**Drosophila melanogaster Dmel\CG15347 – RH03540p [Q9W3F3]**

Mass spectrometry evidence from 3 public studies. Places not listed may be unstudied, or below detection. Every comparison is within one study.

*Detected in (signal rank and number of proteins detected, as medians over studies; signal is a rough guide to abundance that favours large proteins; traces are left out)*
* midgut	no. 100 of 2400 (1 study)
* testis	no. 1900 of 5700 (1 study)

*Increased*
* salm knockdown vs wild type [indirect flight muscles of adult Drosophila melanogaster]: 2.5x (n=2)